Title: Proteome of human HEK293T cells treated with control siRNA (rows 1–442 of 6188)

Human embryonic kidney HEK293T cells were grown in SILAC media and transfected with a non-targeting control siRNA, then lysed for whole-cell proteome analysis. These cells served as the reference for knockdown of MKRN1, an RNA-binding E3 ubiquitin ligase that binds cytoplasmic poly(A)-binding protein and is proposed to help stall ribosomes that translate into poly(A) sequences.

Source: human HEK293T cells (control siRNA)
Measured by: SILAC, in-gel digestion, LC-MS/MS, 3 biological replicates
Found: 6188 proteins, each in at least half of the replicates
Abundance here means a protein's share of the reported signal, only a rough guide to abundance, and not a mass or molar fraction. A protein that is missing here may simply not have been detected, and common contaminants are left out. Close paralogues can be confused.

Rank	Gene name	Name	Amount (ppm)	Detected in
1	HSPA1B/HSPA1A	Heat shock 70 kDa protein 1B	12000	3/3
2	HSP90AA1	Heat shock protein HSP 90-alpha	11000	3/3
3	EEF1A1/EEF1A1P5	Elongation factor 1-alpha 1	9400	3/3
4	HSPD1	60 kDa heat shock protein, mitochondrial	9200	3/3
5	ACTG1	Actin, cytoplasmic 2	8500	3/3
6	TUBA1B	Tubulin alpha-1B chain	8200	3/3
7	TUBB4B	Tubulin beta-4B chain	7900	3/3
8	ENO1	Alpha-enolase	7400	3/3
9	HSPA8	Heat shock cognate 71 kDa protein	6900	3/3
10	EEF2	Elongation factor 2	6700	3/3
11	DYNC1H1	Cytoplasmic dynein 1 heavy chain 1	6300	3/3
12	PRKDC	DNA-dependent protein kinase catalytic subunit	6200	3/3
13	GAPDH	Glyceraldehyde-3-phosphate dehydrogenase	6200	3/3
14	CLTC	Clathrin heavy chain 1	6000	3/3
15	HSP90AB1	Heat shock protein HSP 90-beta	6000	3/3
16	PKM	Pyruvate kinase PKM	5300	3/3
17	FASN	Fatty acid synthase	5100	3/3
18	PARP1	Poly [ADP-ribose] polymerase 1	4800	3/3
19	UBA1	Ubiquitin-like modifier-activating enzyme 1	4700	3/3
20	CCT8	T-complex protein 1 subunit theta	4400	3/3
21	EEF1G	Elongation factor 1-gamma	4300	3/3
22	NPM1	Nucleophosmin	4200	3/3
23	NCL	Nucleolin	4100	3/3
24	CKB	Creatine kinase B-type	4000	3/3
25	VIM	Vimentin	3900	3/3
26	HSPA5	Endoplasmic reticulum chaperone BiP	3900	3/3
27	TLN1	Talin-1	3700	3/3
28	EIF3A	Eukaryotic translation initiation factor 3 subunit A	3600	3/3
29	ALDOA	Fructose-bisphosphate aldolase A	3600	3/3
30	FLNA	Filamin-A	3500	3/3
31	TPI1	Triosephosphate isomerase	3400	3/3
32	CCT2	T-complex protein 1 subunit beta	3400	3/3
33	EIF4A1	Eukaryotic initiation factor 4A-I	3400	3/3
34	ATP5F1B	ATP synthase F(1) complex subunit beta, mitochondrial	3400	3/3
35	YWHAE	14-3-3 protein epsilon	3300	3/3
36	RPS27A	Ubiquitin-ribosomal protein eS31 fusion protein	3300	3/3
37	HSP90B1	Endoplasmin	3300	3/3
38	MYH9	Myosin-9	3200	3/3
39	CCT3	T-complex protein 1 subunit gamma	3200	3/3
40	HSPA9	Stress-70 protein, mitochondrial	3200	3/3
41	HNRNPK	Heterogeneous nuclear ribonucleoprotein K	3100	3/3
42	LDHB	L-lactate dehydrogenase B chain	3100	3/3
43	STIP1	Stress-induced-phosphoprotein 1	3000	3/3
44	EPRS1	Bifunctional glutamate/proline--tRNA ligase	3000	3/3
45	ATP5F1A	ATP synthase F(1) complex subunit alpha, mitochondrial	3000	3/3
46	HSPA4	Heat shock 70 kDa protein 4	2900	3/3
47	LRPPRC	Leucine-rich PPR motif-containing protein, mitochondrial	2900	3/3
48	PGK1	Phosphoglycerate kinase 1	2900	3/3
49	CCT5	T-complex protein 1 subunit epsilon	2900	3/3
50	YARS1	Tyrosine--tRNA ligase, cytoplasmic	2800	3/3
51	PDIA3	Protein disulfide-isomerase A3	2700	3/3
52	HNRNPM	Heterogeneous nuclear ribonucleoprotein M	2700	3/3
53	CCT4	T-complex protein 1 subunit delta	2700	3/3
54	HNRNPU	Heterogeneous nuclear ribonucleoprotein U	2700	3/3
55	YWHAZ	14-3-3 protein zeta/delta	2700	3/3
56	XRCC5	X-ray repair cross-complementing protein 5	2700	3/3
57	PHGDH	D-3-phosphoglycerate dehydrogenase	2600	3/3
58	GCN1	Stalled ribosome sensor GCN1	2600	3/3
59	MTHFD1	C-1-tetrahydrofolate synthase, cytoplasmic	2600	3/3
60	PRDX1	Peroxiredoxin-1	2600	3/3
61	PTBP1	Polypyrimidine tract-binding protein 1	2600	3/3
62	XRCC6	X-ray repair cross-complementing protein 6	2500	3/3
63	TUBB	Tubulin beta chain	2500	3/3
64	CCT6A	T-complex protein 1 subunit zeta	2500	3/3
65	P4HB	Protein disulfide-isomerase	2500	3/3
66	FLNB	Filamin-B	2500	3/3
67	TKT	Transketolase	2400	3/3
68	TPR	Nucleoprotein TPR	2400	3/3
69	ACLY	ATP-citrate synthase	2400	3/3
70	EIF4G1	Eukaryotic translation initiation factor 4 gamma 1	2400	3/3
71	GPI	Glucose-6-phosphate isomerase	2300	3/3
72	RPS3A	Small ribosomal subunit protein eS1	2300	3/3
73	VCP	Transitional endoplasmic reticulum ATPase	2300	3/3
74	DHX9	ATP-dependent RNA helicase A	2300	3/3
75	RPL3	Large ribosomal subunit protein uL3	2200	3/3
76	TCP1	T-complex protein 1 subunit alpha	2200	3/3
77	CAND1	Cullin-associated NEDD8-dissociated protein 1	2200	3/3
78	RPL4	Large ribosomal subunit protein uL4	2200	3/3
79	IARS1	Isoleucine--tRNA ligase, cytoplasmic	2200	3/3
80	KPNB1	Importin subunit beta-1	2100	3/3
81	KHSRP	Far upstream element-binding protein 2	2100	3/3
82	CCT7	T-complex protein 1 subunit eta	2100	3/3
83	NONO	Non-POU domain-containing octamer-binding protein	2100	3/3
84	GDI2	Rab GDP dissociation inhibitor beta	2100	3/3
85	FKBP4	Peptidyl-prolyl cis-trans isomerase FKBP4	2100	3/3
86	PDIA4	Protein disulfide-isomerase A4	2000	3/3
87	PPIA	Peptidyl-prolyl cis-trans isomerase A	2000	3/3
88	AARS1	Alanine--tRNA ligase, cytoplasmic	2000	3/3
89	GANAB	Neutral alpha-glucosidase AB	2000	3/3
90	RPSA	Small ribosomal subunit protein uS2	1900	3/3
91	RPS3	Small ribosomal subunit protein uS3	1900	3/3
92	MDH2	Malate dehydrogenase, mitochondrial	1900	3/3
93	VCL	Vinculin	1900	3/3
94	LDHA	L-lactate dehydrogenase A chain	1900	3/3
95	MAP4	Microtubule-associated protein 4	1900	3/3
96	PGAM1	Phosphoglycerate mutase 1	1900	3/3
97	SFPQ	Splicing factor, proline- and glutamine-rich	1800	3/3
98	MSN	Moesin	1800	3/3
99	NME2	Nucleoside diphosphate kinase B	1800	3/3
100	SERBP1	SERPINE1 mRNA-binding protein 1	1800	3/3
101	RAN	GTP-binding nuclear protein Ran	1800	3/3
102	PRPF8	Pre-mRNA-processing-splicing factor 8	1800	3/3
103	RPS7	Small ribosomal subunit protein eS7	1700	3/3
104	ANXA5	Annexin A5	1700	3/3
105	HNRNPA2B1	Heterogeneous nuclear ribonucleoproteins A2/B1	1700	3/3
106	CSE1L	Exportin-2	1700	3/3
107	CA2	Carbonic anhydrase 2	1700	3/3
108	SPTAN1	Spectrin alpha chain, non-erythrocytic 1	1700	3/3
109	HMGB1/HMGB1P1	High mobility group protein B1	1700	3/3
110	PLS3	Plastin-3	1700	3/3
111	HNRNPL	Heterogeneous nuclear ribonucleoprotein L	1700	3/3
112	SF3B1	Splicing factor 3B subunit 1	1700	3/3
113	SUPT16H	FACT complex subunit SPT16	1700	3/3
114	CAD	Multifunctional protein CAD	1700	3/3
115	RPS4X	Small ribosomal subunit protein eS4, X isoform	1700	3/3
116	IPO5	Importin-5	1700	3/3
117	LARS1	Leucine--tRNA ligase, cytoplasmic	1700	3/3
118	RPL7	Large ribosomal subunit protein uL30	1700	3/3
119	RPL8	Large ribosomal subunit protein uL2	1600	3/3
120	TPM3	Tropomyosin alpha-3 chain	1600	3/3
121	GARS1	Glycine--tRNA ligase	1600	3/3
122	CALR	Calreticulin	1600	3/3
123	GART	Trifunctional purine biosynthetic protein adenosine-3	1600	3/3
124	HUWE1	E3 ubiquitin-protein ligase HUWE1	1600	3/3
125	SLC25A5	ADP/ATP translocase 2	1600	3/3
126	RPS9	Small ribosomal subunit protein uS4	1600	3/3
127	SNRNP200	U5 small nuclear ribonucleoprotein 200 kDa helicase	1500	3/3
128	PYGL	Glycogen phosphorylase, liver form	1500	3/3
129	RPL6	Large ribosomal subunit protein eL6	1500	3/3
130	IMPDH2	Inosine-5'-monophosphate dehydrogenase 2	1500	3/3
131	SPTBN1	Spectrin beta chain, non-erythrocytic 1	1500	3/3
132	SND1	Staphylococcal nuclease domain-containing protein 1	1500	3/3
133	TUFM	Elongation factor Tu, mitochondrial	1500	3/3
134	HYOU1	Hypoxia up-regulated protein 1	1500	3/3
135	PABPC1/PABPC3	Polyadenylate-binding protein 1	1500	3/3
136	CANX	Calnexin	1500	3/3
137	HNRNPA1/HNRNPA1L2/HNRNPA1L3	Heterogeneous nuclear ribonucleoprotein A1	1500	3/3
138	ATIC	Bifunctional purine biosynthesis protein ATIC	1400	3/3
139	XPO1	Exportin-1	1400	3/3
140	FLNC	Filamin-C	1400	3/3
141	CFL1	Cofilin-1	1400	3/3
142	DARS1	Aspartate--tRNA ligase, cytoplasmic	1400	3/3
143	IGF2BP1	Insulin-like growth factor 2 mRNA-binding protein 1	1400	3/3
144	AHCY	Adenosylhomocysteinase	1400	3/3
145	NASP	Nuclear autoantigenic sperm protein	1400	3/3
146	PCNA	Proliferating cell nuclear antigen	1300	3/3
147	DDX39B	Spliceosome RNA helicase DDX39B	1300	3/3
148	SF3B3	Splicing factor 3B subunit 3	1300	3/3
149	COPA	Coatomer subunit alpha	1300	3/3
150	SSB	Lupus La protein	1300	3/3
151	ASNS	Asparagine synthetase [glutamine-hydrolyzing]	1300	3/3
152	RPS18	Small ribosomal subunit protein uS13	1300	3/3
153	RPL5	Large ribosomal subunit protein uL18	1300	3/3
154	SMC4	Structural maintenance of chromosomes protein 4	1300	3/3
155	PA2G4	Proliferation-associated protein 2G4	1300	3/3
156	HMGB2	High mobility group protein B2	1300	3/3
157	PRDX2	Peroxiredoxin-2	1200	3/3
158	RPN1	Dolichyl-diphosphooligosaccharide--protein glycosyltransferase subunit 1	1200	3/3
159	PRDX6	Peroxiredoxin-6	1200	3/3
160	ALDH18A1	Delta-1-pyrroline-5-carboxylate synthase	1200	3/3
161	TARS1	Threonine--tRNA ligase 1, cytoplasmic	1200	3/3
162	ILF3	Interleukin enhancer-binding factor 3	1200	3/3
163	TAGLN2	Transgelin-2	1200	3/3
164	HNRNPH1	Heterogeneous nuclear ribonucleoprotein H	1200	3/3
165	RPLP0	Large ribosomal subunit protein uL10	1200	3/3
166	RPL13	Large ribosomal subunit protein eL13	1200	3/3
167	AKAP12	A-kinase anchor protein 12	1200	3/3
168	PAICS	Bifunctional phosphoribosylaminoimidazole carboxylase/phosphoribosylaminoimidazole succinocarboxamide synthetase	1200	3/3
169	GOT2	Aspartate aminotransferase, mitochondrial	1200	3/3
170	SF3B2	Splicing factor 3B subunit 2	1200	3/3
171	MYBBP1A	Myb-binding protein 1A	1200	3/3
172	PSAT1	Phosphoserine aminotransferase	1200	3/3
173	SHMT2	Serine hydroxymethyltransferase, mitochondrial	1100	3/3
174	SMC1A	Structural maintenance of chromosomes protein 1A	1100	3/3
175	WARS1	Tryptophan--tRNA ligase, cytoplasmic	1100	3/3
176	EIF5A/EIF5AL1	Eukaryotic translation initiation factor 5A-1	1100	3/3
177	RPL7A	Large ribosomal subunit protein eL8	1100	3/3
178	RUVBL2	RuvB-like 2	1100	3/3
179	ATP1A1	Sodium/potassium-transporting ATPase subunit alpha-1	1100	3/3
180	PPP2R1A	Serine/threonine-protein phosphatase 2A 65 kDa regulatory subunit A alpha isoform	1100	3/3
181	PGD	6-phosphogluconate dehydrogenase, decarboxylating	1100	3/3
182	HSPE1	10 kDa heat shock protein, mitochondrial	1100	3/3
183	PDIA6	Protein disulfide-isomerase A6	1100	3/3
184	HNRNPD	Heterogeneous nuclear ribonucleoprotein D0	1100	3/3
185	HDLBP	Vigilin	1100	3/3
186	RPL15	Large ribosomal subunit protein eL15	1100	3/3
187	ANXA2/ANXA2P2	Annexin A2	1100	3/3
188	TRAP1	Heat shock protein 75 kDa, mitochondrial	1100	3/3
189	SET	Protein SET	1100	3/3
190	OLA1	Obg-like ATPase 1	1100	3/3
191	TCOF1	Treacle protein	1100	3/3
192	EIF5B	Eukaryotic translation initiation factor 5B	1100	3/3
193	MAP1B	Microtubule-associated protein 1B	1100	3/3
194	PFN1	Profilin-1	1100	3/3
195	KIF5B	Kinesin-1 heavy chain	1000	3/3
196	NUDC	Nuclear migration protein nudC	1000	3/3
197	EIF3C/EIF3CL	Eukaryotic translation initiation factor 3 subunit C	1000	3/3
198	CKAP5	Cytoskeleton-associated protein 5	1000	3/3
199	SMC2	Structural maintenance of chromosomes protein 2	1000	3/3
200	RPL11	Large ribosomal subunit protein uL5	1000	3/3
201	DDX3X	ATP-dependent RNA helicase DDX3X	1000	3/3
202	DDX5	Probable ATP-dependent RNA helicase DDX5	1000	3/3
203	PSMD3	26S proteasome non-ATPase regulatory subunit 3	1000	3/3
204	NPEPPS	Puromycin-sensitive aminopeptidase	1000	3/3
205	VARS1	Valine--tRNA ligase	1000	3/3
206	CACYBP	Calcyclin-binding protein	990	3/3
207	RARS1	Arginine--tRNA ligase, cytoplasmic	990	3/3
208	ACO2	Aconitate hydratase, mitochondrial	970	3/3
209	HNRNPC	Heterogeneous nuclear ribonucleoproteins C1/C2	970	3/3
210	RPL26	Large ribosomal subunit protein uL24	970	3/3
211	SMC3	Structural maintenance of chromosomes protein 3	970	3/3
212	RUVBL1	RuvB-like 1	970	3/3
213	SARS1	Serine--tRNA ligase, cytoplasmic	960	3/3
214	KTN1	Kinectin	950	3/3
215	RPS2	Small ribosomal subunit protein uS5	950	3/3
216	PRKCSH	Glucosidase 2 subunit beta	950	3/3
217	PPIB	Peptidyl-prolyl cis-trans isomerase B	940	3/3
218	RPL10A	Large ribosomal subunit protein uL1	940	3/3
219	RPS8	Small ribosomal subunit protein eS8	940	3/3
220	PSMD1	26S proteasome non-ATPase regulatory subunit 1	940	3/3
221	ARHGDIA	Rho GDP-dissociation inhibitor 1	940	3/3
222	EEF1D	Elongation factor 1-delta	940	3/3
223	PCBP2	Poly(rC)-binding protein 2	930	3/3
224	NAP1L1	Nucleosome assembly protein 1-like 1	930	3/3
225	DLD	Dihydrolipoyl dehydrogenase, mitochondrial	930	3/3
226	GLUD1	Glutamate dehydrogenase 1, mitochondrial	920	3/3
227	RPS6	Small ribosomal subunit protein eS6	920	3/3
228	UBR4	E3 ubiquitin-protein ligase UBR4	920	3/3
229	RPL23A	Large ribosomal subunit protein uL23	910	3/3
230	DCTN1	Dynactin subunit 1	900	3/3
231	LTA4H	Leukotriene A-4 hydrolase	900	3/3
232	RACK1	Small ribosomal subunit protein RACK1	900	3/3
233	PDCD6IP	Programmed cell death 6-interacting protein	890	3/3
234	RPL19	Large ribosomal subunit protein eL19	890	3/3
235	EIF3B	Eukaryotic translation initiation factor 3 subunit B	890	3/3
236	RANBP2	E3 SUMO-protein ligase RanBP2	880	3/3
237	EZR	Ezrin	870	3/3
238	SYNCRIP	Heterogeneous nuclear ribonucleoprotein Q	870	3/3
239	CS	Citrate synthase, mitochondrial	870	3/3
240	YWHAB	14-3-3 protein beta/alpha	870	3/3
241	RPS19	Small ribosomal subunit protein eS19	870	3/3
242	EIF3L	Eukaryotic translation initiation factor 3 subunit L	860	3/3
243	SERPINH1	Serpin H1	860	3/3
244	RPL10	Large ribosomal subunit protein uL16	860	3/3
245	PFAS	Phosphoribosylformylglycinamidine synthase	860	3/3
246	CHD4	Chromodomain-helicase-DNA-binding protein 4	850	3/3
247	HSPH1	Heat shock protein 105 kDa	850	3/3
248	RPL18	Large ribosomal subunit protein eL18	850	3/3
249	PGM1	Phosphoglucomutase-1	850	3/3
250	IPO7	Importin-7	850	3/3
251	MATR3	Matrin-3	840	3/3
252	AIFM1	Apoptosis-inducing factor 1, mitochondrial	840	3/3
253	SLC3A2	Amino acid transporter heavy chain SLC3A2	840	3/3
254	KARS1	Lysine--tRNA ligase	840	3/3
255	PARK7	Parkinson disease protein 7	840	3/3
256	ACAT1	Acetyl-CoA acetyltransferase, mitochondrial	830	3/3
257	CAP1	Adenylyl cyclase-associated protein 1	830	3/3
258	DDX17	Probable ATP-dependent RNA helicase DDX17	820	3/3
259	FUBP1	Far upstream element-binding protein 1	820	3/3
260	TRIM28	Transcription intermediary factor 1-beta	820	3/3
261	SSRP1	FACT complex subunit SSRP1	810	3/3
262	SPAG9	C-Jun-amino-terminal kinase-interacting protein 4	810	3/3
263	RAD50	DNA repair protein RAD50	810	3/3
264	YBX1	Y-box-binding protein 1	810	3/3
265	EIF4A3	Eukaryotic initiation factor 4A-III	810	3/3
266	PSMD2	26S proteasome non-ATPase regulatory subunit 2	810	3/3
267	TALDO1	Transaldolase	810	3/3
268	RPS16	Small ribosomal subunit protein uS9	810	3/3
269	RPLP2	Large ribosomal subunit protein P2	800	3/3
270	RBBP4	Histone-binding protein RBBP4	790	3/3
271	EEF1B2	Elongation factor 1-beta	790	3/3
272	RPL13A	Large ribosomal subunit protein uL13	790	3/3
273	MYH10	Myosin-10	790	3/3
274	EPB41L2	Band 4.1-like protein 2	790	3/3
275	ST13/ST13P5/ST13P4	Hsc70-interacting protein	790	3/3
276	MDH1	Malate dehydrogenase, cytoplasmic	790	3/3
277	UPF1	Regulator of nonsense transcripts 1	780	3/3
278	RPS5	Small ribosomal subunit protein uS7	780	3/3
279	ILF2	Interleukin enhancer-binding factor 2	780	3/3
280	PRDX3	Thioredoxin-dependent peroxide reductase, mitochondrial	780	3/3
281	PSMA1	Proteasome subunit alpha type-1	770	3/3
282	NAP1L4	Nucleosome assembly protein 1-like 4	770	3/3
283	BCAP31	B-cell receptor-associated protein 31	770	3/3
284	RPL17	Large ribosomal subunit protein uL22	770	3/3
285	CBS	Cystathionine beta-synthase	760	3/3
286	EFTUD2	116 kDa U5 small nuclear ribonucleoprotein component	760	3/3
287	ETFA	Electron transfer flavoprotein subunit alpha, mitochondrial	760	3/3
288	RANBP1	Ran-specific GTPase-activating protein	750	3/3
289	ANP32A	Acidic leucine-rich nuclear phosphoprotein 32 family member A	750	3/3
290	HADHA	Trifunctional enzyme subunit alpha, mitochondrial	750	3/3
291	PSMC2	26S proteasome regulatory subunit 7	750	3/3
292	PPA1	Inorganic pyrophosphatase	740	3/3
293	GTF2I	General transcription factor II-I	740	3/3
294	ANXA6	Annexin A6	740	3/3
295	PSMC4	26S proteasome regulatory subunit 6B	730	3/3
296	PSMC5	26S proteasome regulatory subunit 8	730	3/3
297	GSTP1	Glutathione S-transferase P	730	3/3
298	DIS3	Exosome complex exonuclease RRP44	730	3/3
299	DDB1	DNA damage-binding protein 1	730	3/3
300	SF3A1	Splicing factor 3A subunit 1	720	3/3
301	CTH	Cystathionine gamma-lyase	720	3/3
302	EDC4	Enhancer of mRNA-decapping protein 4	720	3/3
303	RPS13	Small ribosomal subunit protein uS15	720	3/3
304	HPRT1	Hypoxanthine-guanine phosphoribosyltransferase	720	3/3
305	RTCB	RNA-splicing ligase RtcB homolog	720	3/3
306	API5	Apoptosis inhibitor 5	710	3/3
307	ARF1/ARF3	ADP-ribosylation factor 1	710	3/3
308	TPT1	Translationally-controlled tumor protein	710	3/3
309	AHSA1	Activator of 90 kDa heat shock protein ATPase homolog 1	700	3/3
310	PSMC3	26S proteasome regulatory subunit 6A	700	3/3
311	PSMD11	26S proteasome non-ATPase regulatory subunit 11	700	3/3
312	PSMD12	26S proteasome non-ATPase regulatory subunit 12	700	3/3
313	RPS11	Small ribosomal subunit protein uS17	700	3/3
314	DDX1	ATP-dependent RNA helicase DDX1	690	3/3
315	SRRM2	Serine/arginine repetitive matrix protein 2	690	3/3
316	ANP32B	Acidic leucine-rich nuclear phosphoprotein 32 family member B	690	3/3
317	GOT1	Aspartate aminotransferase, cytoplasmic	690	3/3
318	RPS10		690	3/3
319	DHX15	ATP-dependent RNA helicase DHX15	690	3/3
320	MARS1	Methionine--tRNA ligase, cytoplasmic	690	3/3
321	TMPO	Lamina-associated polypeptide 2, isoform alpha	680	3/3
322	SRSF2	Serine/arginine-rich splicing factor 2	680	3/3
323	NUP93	Nuclear pore complex protein Nup93	670	3/3
324	GLO1	Lactoylglutathione lyase	670	3/3
325	ATXN2L	Ataxin-2-like protein	670	3/3
326	SEC31A	Protein transport protein Sec31A	670	3/3
327	MAPRE1	Microtubule-associated protein RP/EB family member 1	660	3/3
328	TXN	Thioredoxin	660	3/3
329	RANGAP1	Ran GTPase-activating protein 1	660	3/3
330	RPL27	Large ribosomal subunit protein eL27	660	3/3
331	USP7	Ubiquitin carboxyl-terminal hydrolase 7	660	3/3
332	CDC37	Hsp90 co-chaperone Cdc37	650	3/3
333	KHDRBS1	KH domain-containing, RNA-binding, signal transduction-associated protein 1	650	3/3
334	COPB1	Coatomer subunit beta	650	3/3
335	FH	Fumarate hydratase, mitochondrial	650	3/3
336	GMPS	GMP synthase [glutamine-hydrolyzing]	650	3/3
337	AK2	Adenylate kinase 2, mitochondrial	640	3/3
338	GSPT1/GSPT2	Eukaryotic peptide chain release factor GTP-binding subunit ERF3A	640	3/3
339	NAA15	N-alpha-acetyltransferase 15, NatA auxiliary subunit	640	3/3
340	YWHAG	14-3-3 protein gamma	630	3/3
341	YWHAQ	14-3-3 protein theta	630	3/3
342	RAB1A	Ras-related protein Rab-1A	630	3/3
343	EIF3E	Eukaryotic translation initiation factor 3 subunit E	630	3/3
344	ABCE1	ATP-binding cassette sub-family E member 1	630	3/3
345	PSMC6	26S proteasome regulatory subunit 10B	630	3/3
346	EIF2S3/EIF2S3B	Eukaryotic translation initiation factor 2 subunit 3	630	3/3
347	EIF4H	Eukaryotic translation initiation factor 4H	630	3/3
348	CKAP4	Cytoskeleton-associated protein 4	620	3/3
349	RPN2	Dolichyl-diphosphooligosaccharide--protein glycosyltransferase subunit 2	620	3/3
350	UGGT1	UDP-glucose:glycoprotein glucosyltransferase 1	620	3/3
351	G3BP1	Ras GTPase-activating protein-binding protein 1	610	3/3
352	RPL18A	Large ribosomal subunit protein eL20	610	3/3
353	IQGAP1	Ras GTPase-activating-like protein IQGAP1	610	3/3
354	OAT	Ornithine aminotransferase, mitochondrial	610	3/3
355	RAD23B	UV excision repair protein RAD23 homolog B	600	3/3
356	RPL28	Large ribosomal subunit protein eL28	600	3/3
357	PEBP1	Phosphatidylethanolamine-binding protein 1	600	3/3
358	QARS1	Glutamine--tRNA ligase	600	3/3
359	USP9X	Ubiquitin carboxyl-terminal hydrolase 9X	600	3/3
360	PTMA	Prothymosin alpha	590	3/3
361	DIAPH1	Protein diaphanous homolog 1	590	3/3
362	ALDH9A1	4-trimethylaminobutyraldehyde dehydrogenase	590	3/3
363	IPO9	Importin-9	590	3/3
364	AHNAK	Neuroblast differentiation-associated protein AHNAK	590	3/3
365	PFKP	ATP-dependent 6-phosphofructokinase, platelet type	590	3/3
366	UCHL1	Ubiquitin carboxyl-terminal hydrolase isozyme L1	590	3/3
367	UBA2	SUMO-activating enzyme subunit 2	590	3/3
368	AKR1B1	Aldo-keto reductase family 1 member B1	590	3/3
369	RPS14	Small ribosomal subunit protein uS11	590	3/3
370	RPL21	Large ribosomal subunit protein eL21	580	3/3
371	PRPF19	Pre-mRNA-processing factor 19	580	3/3
372	NCAPD2	Condensin complex subunit 1	580	3/3
373	RPL31	Large ribosomal subunit protein eL31	570	3/3
374	PRRC2C	Protein PRRC2C	570	3/3
375	PSMD6	26S proteasome non-ATPase regulatory subunit 6	570	3/3
376	ADSL	Adenylosuccinate lyase	570	3/3
377	HNRNPA3	Heterogeneous nuclear ribonucleoprotein A3	570	3/3
378	ETFB	Electron transfer flavoprotein subunit beta	560	3/3
379	HNRNPAB	Heterogeneous nuclear ribonucleoprotein A/B	560	3/3
380	CBR1	Carbonyl reductase [NADPH] 1	560	3/3
381	RCC2	Protein RCC2	560	3/3
382	PSMB5	Proteasome subunit beta type-5	560	3/3
383	LAP3	Cytosol aminopeptidase	560	3/3
384	FEN1	Flap endonuclease 1	560	3/3
385	PSMC1	26S proteasome regulatory subunit 4	550	3/3
386	MDN1	Midasin	550	3/3
387	CALM3/CALM2/CALM1	Calmodulin-3	550	3/3
388	VPS35	Vacuolar protein sorting-associated protein 35	550	3/3
389	HSPA4L	Heat shock 70 kDa protein 4L	550	3/3
390	USO1	General vesicular transport factor p115	550	3/3
391	STMN1	Stathmin	550	3/3
392	GOLGB1	Golgin subfamily B member 1	550	3/3
393	SLC25A3	Solute carrier family 25 member 3	550	3/3
394	COPG1	Coatomer subunit gamma-1	550	3/3
395	PUF60	Poly(U)-binding-splicing factor PUF60	540	3/3
396	HSD17B10	3-hydroxyacyl-CoA dehydrogenase type-2	540	3/3
397	FMC1	Protein FMC1 homolog	540	3/3
398	PSMA3	Proteasome subunit alpha type-3	540	3/3
399	SEPTIN7	Septin-7	530	3/3
400	PSMD13	26S proteasome non-ATPase regulatory subunit 13	530	3/3
401	RPS17	Small ribosomal subunit protein eS17	530	3/3
402	UBAP2L	Ubiquitin-associated protein 2-like	530	3/3
403	CTTN	Src substrate cortactin	530	3/3
404	ARCN1	Coatomer subunit delta	530	3/3
405	MCM2	DNA replication licensing factor MCM2	530	3/3
406	FKBP3	Peptidyl-prolyl cis-trans isomerase FKBP3	530	3/3
407	RPS12	Small ribosomal subunit protein eS12	530	3/3
408	CNOT1	CCR4-NOT transcription complex subunit 1	530	3/3
409	HK1	Hexokinase-1	530	3/3
410	CTPS1	CTP synthase 1	530	3/3
411	PSMA2	Proteasome subunit alpha type-2	520	3/3
412	XPO5	Exportin-5	520	3/3
413	EIF4G2	Eukaryotic translation initiation factor 4 gamma 2	520	3/3
414	DNAJC7	DnaJ homolog subfamily C member 7	520	3/3
415	ATP6V1A	V-type proton ATPase catalytic subunit A	520	3/3
416	APEX1	DNA repair nuclease/redox regulator APEX1	520	3/3
417	EIF3I	Eukaryotic translation initiation factor 3 subunit I	520	3/3
418	ECPAS	Proteasome adapter and scaffold protein ECM29	520	3/3
419	NSF	Vesicle-fusing ATPase	520	3/3
420	RPL9	Large ribosomal subunit protein uL6	520	3/3
421	PCBP1	Poly(rC)-binding protein 1	520	3/3
422	ACTR1A	Alpha-centractin	510	3/3
423	U2SURP	U2 snRNP-associated SURP motif-containing protein	510	3/3
424	EIF4B	Eukaryotic translation initiation factor 4B	510	3/3
425	PRMT5	Protein arginine N-methyltransferase 5	510	3/3
426	HDGF	Hepatoma-derived growth factor	500	3/3
427	SRP54	Signal recognition particle subunit SRP54	500	3/3
428	SRP68	Signal recognition particle subunit SRP68	500	3/3
429	SRRT	Serrate RNA effector molecule homolog	500	3/3
430	PSMD7	26S proteasome non-ATPase regulatory subunit 7	500	3/3
431	DDX46	Probable ATP-dependent RNA helicase DDX46	500	3/3
432	PSMA7	Proteasome subunit alpha type-7	500	3/3
433	SAE1	SUMO-activating enzyme subunit 1	500	3/3
434	NACA	Nascent polypeptide-associated complex subunit alpha	500	3/3
435	H1-2	Histone H1.2	500	3/3
436	RPS15A	Small ribosomal subunit protein uS8	490	3/3
437	PCMT1	Protein-L-isoaspartate(D-aspartate) O-methyltransferase	490	3/3
438	SLK	STE20-like serine/threonine-protein kinase	490	3/3
439	PABPC4	Polyadenylate-binding protein 4	490	3/3
440	YWHAH	14-3-3 protein eta	490	3/3
441	PSPC1	Paraspeckle component 1	490	3/3
442	RPL23	Large ribosomal subunit protein uL14	490	2/3

The most abundant proteins are chaperones (HSP70, HSP90, the mitochondrial HSPD1 and the CCT chaperonin subunits), translation elongation factors, cytoskeletal actin and tubulin, and glycolytic enzymes such as enolase, GAPDH, pyruvate kinase, aldolase and triosephosphate isomerase. This is the usual profile of a fast-growing cultured cell line. Values are each protein's share of the total measured intensity, not absolute amounts.